Title: Schizosaccharomyces pombe SPBC1683.03c (Uncharacterized MFS-type transporter C1683.03c)

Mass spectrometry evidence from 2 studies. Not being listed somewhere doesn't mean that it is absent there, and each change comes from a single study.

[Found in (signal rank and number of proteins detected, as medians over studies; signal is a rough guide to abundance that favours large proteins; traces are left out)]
• cultured cells — no. 2100 of 3600 (1 study)

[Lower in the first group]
• Schizosaccharomyces pombe whole-cell lysates | phosphate-free medium for 8 h vs before starvation | 1.6×
• Schizosaccharomyces pombe whole-cell lysates | phosphate-free medium for 12 h vs before starvation | 2.4×
• Schizosaccharomyces pombe whole-cell lysates | phosphate-free medium for 24 h vs before starvation | 4×